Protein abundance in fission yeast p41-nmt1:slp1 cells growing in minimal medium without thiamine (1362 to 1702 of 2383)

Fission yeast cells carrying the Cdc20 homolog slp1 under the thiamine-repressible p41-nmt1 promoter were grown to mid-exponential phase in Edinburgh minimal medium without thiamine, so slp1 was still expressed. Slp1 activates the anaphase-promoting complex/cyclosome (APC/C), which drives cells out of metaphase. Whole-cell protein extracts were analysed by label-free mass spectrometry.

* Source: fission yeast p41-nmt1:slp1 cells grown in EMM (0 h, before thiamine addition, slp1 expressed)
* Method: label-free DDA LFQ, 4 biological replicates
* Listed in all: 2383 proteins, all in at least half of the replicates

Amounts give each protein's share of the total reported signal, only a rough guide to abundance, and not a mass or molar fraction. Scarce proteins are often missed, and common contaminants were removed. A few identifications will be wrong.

* Uncharacterized protein tam13 (tam13): 38 ppm
* Ankyrin repeat-containing protein P16F5.05c (SPBP16F5.05c): 38 ppm
* Actin-related protein 2/3 complex subunit 3 (arc3): 38 ppm
* Plasma membrane iron permease (fip1): 38 ppm
* Uncharacterized acyltransferase C428.14 (SPBC428.14): 38 ppm
* Putative glutamine-dependent NAD(+) synthetase (SPCC553.02): 37 ppm
* Elongator complex protein 2 (elp2): 37 ppm
* Transcription factor iws1 (iws1): 37 ppm
* Ubiquitin homeostasis protein lub1 (lub1): 37 ppm
* GDP-Man:Man(3)GlcNAc(2)-PP-Dol alpha-1,2-mannosyltransferase (alg11): 37 ppm
* Uncharacterized N-acetyltransferase C1271.07c (SPBC1271.07c): 37 ppm
* Uncharacterized protein C22E12.18 (SPAC22E12.18): 37 ppm
* DNA replication licensing factor mcm5 (mcm5): 37 ppm
* ATP-dependent DNA helicase tlh1 (tlh1/tlh2): 37 ppm
* DNA-directed RNA polymerase II subunit RPB11 (rpb11): 37 ppm
* Exosome complex component rrp46 (rrp46): 36 ppm
* Uncharacterized protein UNK4,15 (SPAC2E11.15): 36 ppm
* Uncharacterized protein C4C5.01 (SPAC4C5.01): 36 ppm
* Uncharacterized endoplasmic reticulum membrane protein C1709.03 (SPBC1709.03): 36 ppm
* AP-2 complex subunit alpha (apl3): 36 ppm
* Mitogen-activated protein kinase spm1 (spm1): 36 ppm
* Protein mlo1 (mlo1): 36 ppm
* Replication factor C subunit 3 (rfc3): 36 ppm
* Nucleolar protein 16 (nop16): 36 ppm
* Nucleoporin nup82 (nup82): 36 ppm
* Nucleoporin nup120 (nup120): 36 ppm
* Heme A synthase-mitochondrial ferredoxin fusion protein (etp1): 36 ppm
* Pre-rRNA-processing protein pno1 (rbp28): 36 ppm
* Uncharacterized hydrolase C215.10 (SPBC215.10): 36 ppm
* Probable cytosolic Fe-S cluster assembly factor SPAC806.02c (SPAC806.02c): 35 ppm
* Small ribosomal subunit protein mS29 (rsm23): 35 ppm
* 5'-3' exoribonuclease 2 (dhp1): 35 ppm
* Cytochrome c oxidase subunit 13, mitochondrial (cox13): 35 ppm
* Copper amine oxidase 1 (cao1): 35 ppm
* Protein bcp1 (bcp1): 35 ppm
* SWI/SNF and RSC complexes subunit ssr1 (ssr1): 35 ppm
* DNA-directed RNA polymerases I, II, and III subunit RPABC2 (rpb6): 35 ppm
* Nuclease 1, mitochondrial (pnu1): 35 ppm
* Cytochrome b (cob): 35 ppm
* Endoplasmic reticulum vesicle protein 25 (erv25): 35 ppm
* Protein arginine N-methyltransferase 2 (rmt2): 35 ppm
* 5'-AMP-activated protein kinase subunit gamma (cbs2): 35 ppm
* DnaJ homolog 1, mitochondrial (mdj1): 35 ppm
* Nucleoporin alm1 (alm1): 35 ppm
* Calcium-transporting ATPase 2 (pmc1): 35 ppm
* Uncharacterized protein C11C11.06c (SPBC11C11.06c): 35 ppm
* Deoxyribonuclease Tat-D (pi038): 34 ppm
* Protein rer1 (rer1): 34 ppm
* Uncharacterized protein C4B3.03c (SPCC4B3.03c): 34 ppm
* Uncharacterized ABC transporter ATP-binding protein C323.04 (SPAC323.04): 34 ppm
* Vacuolar protein 8 (vac8): 34 ppm
* Ataxin-2 homolog (ath1): 34 ppm
* 60S ribosome subunit biogenesis protein nip7 (nip7): 34 ppm
* Ubiquitin-like protein pmt3/smt3 (pmt3): 34 ppm
* Cytochrome b-c1 complex subunit 8 (qcr8): 34 ppm
* DNA-directed RNA polymerase II subunit RPB3 (rpb3): 34 ppm
* Probable protein transport protein Sec61 subunit gamma (sss1): 34 ppm
* Protein YIP4 (SPAC644.13c): 34 ppm
* Nucleoporin nup45 (nup45): 34 ppm
* Pantoate--beta-alanine ligase (pan6): 34 ppm
* Uncharacterized protein PB2B2.06c (SPBPB2B2.06c): 34 ppm
* GDT1-like protein C17G8.08c (SPAC17G8.08c): 33 ppm
* Negative cofactor 2 complex subunit beta (ncb2): 33 ppm
* NADH dehydrogenase [ubiquinone] 1 alpha subcomplex subunit 4 homolog (SPCC417.16): 33 ppm
* Protein bfr2 (bfr2): 33 ppm
* 3-keto-steroid reductase erg27 (erg27): 33 ppm
* Multisubstrate pseudouridine synthase 7 (pus7): 33 ppm
* Protein cft1 (cft1): 33 ppm
* Vacuolar protein sorting-associated protein vps5 (vps5): 33 ppm
* Protein sda1 (sda1): 33 ppm
* ADP-ribosylation factor guanine nucleotide-exchange factor sec71 (sec71): 33 ppm
* Nucleoporin nup44 (nup44): 33 ppm
* Dipeptidyl-peptidase 5 (SPBC1711.12): 33 ppm
* SAGA complex/transcription factor TFIID complex subunit Taf6 (taf6): 33 ppm
* Meiotically up-regulated gene 72 protein (mug72): 33 ppm
* ATP-dependent RNA helicase dbp10 (dbp10): 33 ppm
* tRNA endonuclease vms1 (vms1): 33 ppm
* Vacuolar transporter chaperone complex subunit 1 (nrf1): 33 ppm
* Pantothenate kinase (SPBC4B4.01c): 33 ppm
* Sad1-interacting factor 2 (sif2): 33 ppm
* DUF1769 family protein duc1 (duc1): 33 ppm
* Small nuclear ribonucleoprotein Sm D3 (smd3): 33 ppm
* Exosome complex component rrp42 (rrp42): 33 ppm
* PWWP domain-containing protein2 (pdp2): 33 ppm
* Ribosome assembly protein 4 (rsa4): 33 ppm
* cAMP-dependent protein kinase catalytic subunit (pka1): 32 ppm
* Lipoyl synthase, mitochondrial (lip5): 32 ppm
* Paired amphipathic helix protein pst2 (pst2): 32 ppm
* Probable cation-transporting ATPase C1672.11c (SPCC1672.11c): 32 ppm
* Meiotically up-regulated gene 87 protein (mug87): 32 ppm
* Aspartic proteinase sxa1 (sxa1): 32 ppm
* Palmitoyl-protein thioesterase-dolichyl pyrophosphate phosphatase fusion 1 (pdf1): 32 ppm
* Suppressor of kinetochore protein 1 (skp1): 32 ppm
* Heat shock protein 16 (hsp16): 32 ppm
* DNA polymerase delta catalytic subunit (pol3): 32 ppm
* Uncharacterized protein C16G5.07c (SPBC16G5.07c): 32 ppm
* Mitochondrial import inner membrane translocase subunit tim10 (tim10): 32 ppm
* Alkaline phosphatase (SPBC14F5.13c): 32 ppm
* Protein sym1 (sym1): 32 ppm
* THO complex subunit 2 (tho2): 32 ppm
* Protein phosphatase 2C homolog 2 (ptc2): 32 ppm
* Actin-interacting protein 3 homolog (fat1): 32 ppm
* Amino-acid permease 1 (aap1): 32 ppm
* U3 small nucleolar RNA-associated protein 6 (utp6): 32 ppm
* U2 small nuclear ribonucleoprotein A' (lea1): 32 ppm
* GRIP and coiled-coil domain-containing protein C27D7.02c (SPAC27D7.02c): 32 ppm
* Serine/threonine-protein kinase shk1/pak1 (shk1): 32 ppm
* Arginine biosynthesis bifunctional protein ArgJ, mitochondrial (SPBC1271.14): 32 ppm
* Delta(24(24(1)))-sterol reductase (sts1): 32 ppm
* Protein kinase kin1 (kin1): 32 ppm
* Uncharacterized sulfatase PB10D8.02c (SPBPB10D8.02c): 31 ppm
* Serine racemase (sry1): 31 ppm
* Translation machinery-associated protein 22 (tma22): 31 ppm
* Probable prephenate dehydrogenase [NADP(+)] (tyr1): 31 ppm
* O-glycoside alpha-1,2-mannosyltransferase omh1 (omh1): 31 ppm
* U3 small nucleolar ribonucleoprotein protein mpp10 (mpp10): 31 ppm
* TPR repeat-containing protein P27G11.02 (SPAP27G11.02): 31 ppm
* Uncharacterized transporter PB1C11.03 (SPCPB1C11.03): 31 ppm
* Monothiol glutaredoxin-5, mitochondrial (grx5): 31 ppm
* Pheromone-processing carboxypeptidase kex1 (kex1): 31 ppm
* Uncharacterized methyltransferase C1B3.06c (SPAC1B3.06c): 31 ppm
* Putative polysaccharide deacetylase (cda1): 31 ppm
* Thioredoxin domain-containing protein C21C3.12c (SPBC21C3.12c): 31 ppm
* Translocator protein homolog (SPBC725.10): 31 ppm
* Probable 6-phosphofructo-2-kinase PB17E12.14c (SPAPB17E12.14c): 31 ppm
* Cell wall integrity protein scw1 (scw1): 31 ppm
* Serine/threonine-protein kinase rio2 (rio2): 31 ppm
* Probable actin-related protein 8 (SPAC664.02c): 31 ppm
* Probable GTP cyclohydrolase-2 (rib1): 31 ppm
* Acireductone dioxygenase (adi1): 31 ppm
* Uncharacterized protein C26H8.11c (SPBC26H8.11c): 31 ppm
* Myosin type-2 heavy chain 1 (myo2): 31 ppm
* Nucleoporin nup211 (nup211): 31 ppm
* Probable U3 small nucleolar RNA-associated protein 18 (SPBC29A3.06): 30 ppm
* U3 small nucleolar RNA-associated protein 25 (utp25): 30 ppm
* BTB/POZ domain-containing protein 2 (btb2): 30 ppm
* CWF19-like protein mug161 (mug161): 30 ppm
* UDP-galactose transporter (gms1): 30 ppm
* Uncharacterized HTH La-type RNA-binding protein C1527.03 (SPAC1527.03): 30 ppm
* HAD-like hydrolase superfamily protein P8B7.31 (SPBP8B7.31): 30 ppm
* Suppressor protein of bem1/bed5 double mutants (vps4): 30 ppm
* Protein dom34 (dom34): 30 ppm
* Phosphatidylglycerol phospholipase C (SPAC4D7.02c): 30 ppm
* U3 small nucleolar ribonucleoprotein protein imp3 (imp3): 30 ppm
* Mating-type switching protein swi1 (swi1): 30 ppm
* Cytoskeletal protein syp1 (syp1): 30 ppm
* PIGF/3-ketodihydrosphingosine reductase fusion protein (SPCC1450.15): 30 ppm
* Succinate dehydrogenase assembly factor 2, mitochondrial (emi5): 30 ppm
* Vacuolar import and degradation protein 27 (vid27): 30 ppm
* Vacuolar protein sorting-associated protein 54 (vps54): 30 ppm
* Dehydrodolichyl diphosphate synthase complex subunit SPAC4D7.04c (SPAC4D7.04c): 30 ppm
* Mediator of RNA polymerase II transcription subunit 15 (med15): 30 ppm, detected in 3 of 4
* Uncharacterized RNA-binding protein C4F6.14 (SPBC4F6.14): 30 ppm
* Exosome complex component mtr3 (mtr3): 30 ppm
* Homoserine O-acetyltransferase (met6): 30 ppm
* Probable dolichyl-diphosphooligosaccharide--protein glycosyltransferase subunit ost2 (ost2): 30 ppm
* Probable fructose-2,6-bisphosphatase C732.02c (SPAC732.02c): 30 ppm
* Serine/threonine-protein phosphatase 2B catalytic subunit (ppb1): 30 ppm
* Casein kinase I homolog 1 (cki1): 30 ppm
* RQC trigger complex helicase rqt2 (rqt2): 30 ppm
* Transcription initiation factor TFIID subunit taf73 (taf73): 30 ppm
* UPF0220 protein C8D2.02c (pi063): 29 ppm
* Metaxin-like protein C409.19c (SPBC409.19c): 29 ppm
* Uncharacterized amino-acid permease P7G5.06 (SPAP7G5.06): 29 ppm
* UBX domain-containing protein 2 (ubx2): 29 ppm
* NuA4 acetyltransferase complex subunit Tra2 (tra2): 29 ppm
* Galactokinase (gal1): 29 ppm
* Multiple RNA-binding domain-containing protein 1 (mrd1): 29 ppm
* LSM complex subunit lsm4 (lsm4): 29 ppm
* 2-hydroxyacyl-CoA lyase (hac1): 29 ppm
* Probable prefoldin subunit 2 (SPAC227.10): 29 ppm
* Pre-mRNA-splicing factor cwf4 (cwf4): 29 ppm
* Uncharacterized protein PB7E8.02 (SPBPB7E8.02): 29 ppm
* CDP-diacylglycerol--inositol 3-phosphatidyltransferase (pis1): 29 ppm
* Uncharacterized protein C4B3.18 (SPCC4B3.18): 29 ppm
* DNA-directed RNA polymerase I subunit rpa34 (rpa34): 29 ppm
* UPF0659 protein C216.03 (SPBC216.03): 29 ppm
* Ubiquinone biosynthesis protein coq9, mitochondrial (coq9): 29 ppm
* Argininosuccinate lyase (arg7): 29 ppm
* Putative hydro-lyase C5H10.01 (SPAC5H10.01): 29 ppm
* Eukaryotic translation initiation factor 5A-2 (tif51b): 29 ppm
* tRNA (adenine(58)-N(1))-methyltransferase non-catalytic subunit trm6 (gcd10): 29 ppm
* UPF0587 protein C2D10.03c (Ess1): 28 ppm
* Leptomycin B resistance protein pmd1 (pmd1): 28 ppm
* Probable hydrolase nit2 (nit2): 28 ppm
* Uncharacterized J domain-containing protein C3E7.11c (SPBC3E7.11c): 28 ppm
* SAGA complex/NuA4 acetyltransferase complex subunit Tra1 (tra1): 28 ppm, detected in 3 of 4
* Maintenance of telomere capping protein 1 (SPCC1322.09): 28 ppm
* Protein sco1 (sco1): 28 ppm
* DNA replication licensing factor mcm2 (mcm2): 28 ppm
* BAG family molecular chaperone regulator 1A (bag101): 28 ppm
* Transcription initiation factor TFIID subunit 14 (tfg3): 28 ppm
* UPF0616 protein C1687.04 (SPAC1687.04): 28 ppm
* Pre-rRNA-processing protein esf1 (esf1): 28 ppm
* GID complex subunit 7 (gid7): 28 ppm
* GPN-loop GTPase 1 (SPBC119.15): 28 ppm
* Meiotically up-regulated gene 157 protein (mug157): 28 ppm
* Diphosphoinositol polyphosphate phosphohydrolase aps1 (aps1): 28 ppm
* Probable prefoldin subunit 6 (SPAC3A11.13): 28 ppm
* RNA polymerase II-associated protein 1 homolog (SPAC664.03): 28 ppm
* Non-classical export protein 2 homolog (fhn1): 28 ppm
* Uncharacterized RNA-binding protein P16F5.06 (SPBP16F5.06): 28 ppm
* Putative phosphatidate cytidylyltransferase (SPBC13A2.03): 28 ppm
* Tip elongation protein 1 (tip1): 28 ppm
* Uncharacterized transporter C36.03c (SPBC36.03c): 28 ppm
* Serine/threonine-protein kinase hal4 (hal4): 28 ppm
* Uncharacterized protein PB1A10.16, mitochondrial (SPAPB1A10.16): 28 ppm
* Probable lipase C16A3.12c (SPBC16A3.12c): 28 ppm
* Golgi apparatus membrane protein tvp18 (tvp18): 27 ppm
* UPF0400 protein C337.03 (SPBC337.03): 27 ppm
* Nuclear bridge Ish domain protein les1 (les1): 27 ppm
* Replication factor C subunit 2 (rfc2): 27 ppm
* SWI/SNF and RSC complexes subunit ssr4 (ssr4): 27 ppm
* UPF0652 protein C22H10.08 (SPAC22H10.08): 27 ppm
* mRNA stability protein mug134 (mug134): 27 ppm
* Atypical kinase COQ8, mitochondrial (coq8): 27 ppm
* RNA-binding protein rnp24 (rnp24): 27 ppm
* Tuberous sclerosis 1 protein homolog (tsc1): 27 ppm
* SWI/SNF and RSC complexes subunit arp42 (arp42): 27 ppm
* Pyridoxamine 5'-phosphate oxidase C1952.08c homolog (SPAC1952.08c): 27 ppm
* Replication factor A protein 2 (ssb2): 27 ppm
* NAD-capped RNA hydrolase (SPBC1778.03c): 27 ppm
* Ribosome assembly protein 1 (ria1): 27 ppm
* Probable nucleolar complex protein 14 (nop14): 27 ppm
* Uncharacterized ubiquitin-like protein C800.12c (SPBC800.12c): 27 ppm
* Probable uroporphyrinogen-III C-methyltransferase (SPCC1739.06c): 27 ppm
* Serine/threonine-protein kinase pef1 (pef1): 27 ppm
* Serine/threonine-protein kinase orb6 (orb6): 27 ppm
* Small ribosomal subunit protein uS5m (mrp5): 27 ppm
* Uncharacterized protein C167.05 (SPAC167.05): 27 ppm
* Uncharacterized alpha-1,2-galactosyltransferase C637.06 (SPAC637.06): 27 ppm
* Uncharacterized protein C57A7.06 (SPAC57A7.06): 27 ppm
* 2-(3-amino-3-carboxypropyl)histidine synthase subunit 2 (dph2): 27 ppm
* Nucleolar protein 12 (nop12): 27 ppm
* Replication factor C subunit 5 (rfc5): 27 ppm
* ATP-dependent helicase fft2 (fft2): 26 ppm
* U1 snRNP-associated protein usp108 (usp108): 26 ppm
* Replication factor C subunit 4 (rfc4): 26 ppm
* Uncharacterized protein C18.17c (SPCC18.17c): 26 ppm
* Ferrochelatase, mitochondrial (hem15): 26 ppm
* Uncharacterized WD repeat-containing protein C17D11.08 (SPBC17D11.08): 26 ppm
* UPF0620 protein C83.10 (SPBC83.10): 26 ppm
* GPI ethanolamine phosphate transferase 2 (las21): 26 ppm
* Probable ATP-dependent RNA helicase prh1 (prh1): 26 ppm
* Actin cytoskeleton-regulatory complex protein end3 (end3): 26 ppm
* Probable serine/threonine-protein kinase C70.05c (SPCC70.05c): 26 ppm
* rRNA-processing protein utp23 (utp23): 26 ppm
* TBC domain-containing protein C215.01 (SPBC215.01): 26 ppm
* UPF0652 protein C16A11.03c (SPCC16A11.03c): 26 ppm
* Nuclear import protein mog1 (mog1): 26 ppm
* Cyclin-dependent kinases regulatory subunit (suc1): 26 ppm
* Probable cytosine deaminase (SPCC965.14c): 26 ppm
* COPII coat assembly protein sec16 (sec16): 26 ppm
* Large ribosomal subunit protein mL44 (mrpl3): 26 ppm
* Primary septum glucan endo-1,3-beta-D-glucosidase (eng1): 26 ppm
* U1 snRNP-associated protein usp107 (usp107): 25 ppm
* Uncharacterized WD repeat-containing protein C1773.01 (SPBC1773.01): 25 ppm
* V-type proton ATPase subunit F (vma7): 25 ppm
* N-alpha-acetyltransferase 35, NatC auxiliary subunit (mak10): 25 ppm
* L-ornithine N(5)-monooxygenase (sib2): 25 ppm
* Transcriptional repressor tup11 (tup11): 25 ppm
* Elongation factor Ts, mitochondrial (tsf1): 25 ppm
* Zinc-regulated transporter 1 (zrt1): 25 ppm
* Probable ethanolamine-phosphate cytidylyltransferase (SPAC15E1.05c): 25 ppm
* Pre-mRNA-splicing factor cwf14 (cwf14): 25 ppm
* Pre-mRNA polyadenylation factor fip1 (SPAC22G7.10): 25 ppm
* Protein phosphatase 2C homolog 1 (ptc1): 25 ppm
* DNA-directed RNA polymerase II subunit rpb4 (rpb4): 25 ppm
* Alpha-1,2-mannosyltransferase alg9 (alg9): 25 ppm
* Cell division control protein 73 (cdc73): 25 ppm
* TPR repeat protein oca3 (oca3): 25 ppm
* GTPase activating protein Gyp51 (gyp51): 25 ppm
* Ubiquitin-activating enzyme E1-like (uba2): 25 ppm
* Ubiquitin carboxyl-terminal hydrolase 6 (ubp6): 25 ppm
* Putative holocytochrome-c1 synthase (SPAC24C9.02c): 25 ppm
* MICOS complex subunit mic19 (mic19): 25 ppm
* Uncharacterized protein C26H5.07c (SPAC26H5.07c): 25 ppm
* ATP-dependent RNA helicase dbp4 (dbp4): 25 ppm
* Uncharacterized J domain-containing protein C17A3.05c (pi041): 25 ppm
* Uncharacterized methyltransferase C70.08c (SPCC70.08c): 25 ppm
* Probable ubiquitin carboxyl-terminal hydrolase 7 (ubp7): 25 ppm
* Double-strand-specific pac1 ribonuclease (pac1): 25 ppm
* Pre-mRNA-splicing factor prp12 (prp12): 25 ppm
* Large ribosomal subunit protein uL4m (yml6): 25 ppm
* Putative ATP-dependent RNA helicase C550.03c (SPCC550.03c): 25 ppm
* tRNA (adenine(58)-N(1))-methyltransferase catalytic subunit trm61 (cpd1): 25 ppm
* Uncharacterized protein C14C4.04 (SPAC14C4.04): 24 ppm
* Rho GDP-dissociation inhibitor (SPAC6F12.06): 24 ppm
* Uncharacterized protein P11E10.01 (SPAP11E10.01): 24 ppm
* Cell division control protein 31 (cdc31): 24 ppm
* ATPase-like fidgetin (alf1): 24 ppm
* Nucleoporin nup107 (nup107): 24 ppm
* Protein sof1 (sof1): 24 ppm
* SWI/SNF and RSC complexes subunit ssr2 (ssr2): 24 ppm
* RNA polymerase II subunit A C-terminal domain phosphatase (fcp1): 24 ppm
* Anaphase spindle elongation protein 1 (ase1): 24 ppm
* Elongation factor 1 alpha-like protein (hbs1): 24 ppm
* Pre-mRNA-splicing factor cwf3 (cwf3): 24 ppm
* Exosome complex component rrp43 (rrp43): 24 ppm
* Helicase sen1 (sen1): 24 ppm, detected in 3 of 4
* Uncharacterized protein C13E7.08c (SPBC13E7.08c): 24 ppm
* Uncharacterized protein C777.12c (SPCC777.12c): 24 ppm
* D-aminoacyl-tRNA deacylase (dtd1): 24 ppm
* Guanosine-diphosphatase (gdp1): 24 ppm
* Endoribonuclease ysh1 (ysh1): 24 ppm
* Alpha-amylase 1 (aah1): 24 ppm
* Signal peptidase complex subunit 3 (spc3): 24 ppm
* Exosome complex component rrp4 (rrp4): 24 ppm
* SDO1-like protein C21C3.19 (SPBC21C3.19): 24 ppm
* Cleavage factor two protein 2 (cft2): 24 ppm
* Uncharacterized protein C11E3.14 (SPAC11E3.14): 24 ppm
* Presequence translocated-associated motor subunit pam17, mitochondrial (pam17): 24 ppm, detected in 3 of 4
* UBP9-binding protein bun62 (bun62): 24 ppm
* Ribosome biogenesis protein NOP53 (rrp16): 24 ppm
* Protein pal1 (pal1): 24 ppm
* GPI ethanolamine phosphate transferase 1 (its8): 24 ppm
* Uncharacterized protein C8E11.05c (SPAC8E11.05c): 24 ppm, detected in 3 of 4
* Mo25-like protein (pmo25): 24 ppm
* tRNA nucleotidyltransferase cca2 (cca2): 23 ppm
* Bis(5'-nucleosyl)-tetraphosphatase [asymmetrical] (aph1): 23 ppm
* Protein phosphatase 2C homolog C10F6.17c (SPAC10F6.17c): 23 ppm
* Small ribosomal subunit protein mS43 (SPBC16A3.14): 23 ppm
* Protein cms1 (cms1): 23 ppm
* Uncharacterized protein C1442.05c (SPCC1442.05c): 23 ppm
* Uncharacterized protein C1739.01 (SPCC1739.01): 23 ppm
* ATP synthase subunit f, mitochondrial (atp17): 23 ppm
* Small ribosomal subunit protein uS2m (mrp4): 23 ppm
* Surfeit locus protein 4 homolog (SPCC970.06): 23 ppm
* Probable ubiquitin fusion degradation protein C12B10.01c (SPAC12B10.01c): 23 ppm, detected in 3 of 4
* Skb1 localization factor 1 (slf1): 23 ppm
* Uncharacterized protein C13G6.09 (SPAC13G6.09): 23 ppm
* Uncharacterized transporter C11D3.18C (SPAC11D3.18c): 23 ppm
* NURS complex subunit pir2 (pir2): 23 ppm
* Myo-inositol transporter 2 (itr2): 23 ppm
* Pre-mRNA-splicing factor cwf11 (cwf11): 23 ppm
* Tip elongation aberrant protein 1 (tea1): 23 ppm
* ENTH domain-containing protein C19F8.03c (SPBC19F8.03c): 23 ppm
* Ubiquitin fusion degradation protein 1 (ufd1): 23 ppm
* Transcription initiation factor IIF subunit beta (tfg2): 23 ppm
* Pre-mRNA-splicing factor cwf22 (cwf22): 23 ppm
* Phosducin-like protein C2A9.09 (SPBC2A9.09): 23 ppm